8-Hydroxy-2'-deoxyguanosine

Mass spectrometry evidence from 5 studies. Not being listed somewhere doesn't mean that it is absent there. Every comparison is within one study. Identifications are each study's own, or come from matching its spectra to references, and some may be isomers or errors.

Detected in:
• feces (Homo sapiens): 1 study
• liver (Mus musculus): 1 study

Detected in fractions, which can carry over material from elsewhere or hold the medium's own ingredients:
• egg, polar extract (Apis mellifera): 1 study

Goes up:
• galea homogenate supernatant from C57BL/6J mice with S. aureus craniotomy infection; day 7 vs day 3 post-infection: 5.1x (n=5)
• galea homogenate supernatant from C57BL/6J mice with S. aureus craniotomy infection; day 14 vs day 3 post-infection: 8.3x (n=5)

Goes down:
• serum of patients with advanced renal cell carcinoma; everolimus week 4 vs baseline: 2x (n=58)

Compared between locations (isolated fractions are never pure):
• Mus musculus tissue homogenate supernatant; galea vs brain, day 3 post-infection: 66x lower (n=5)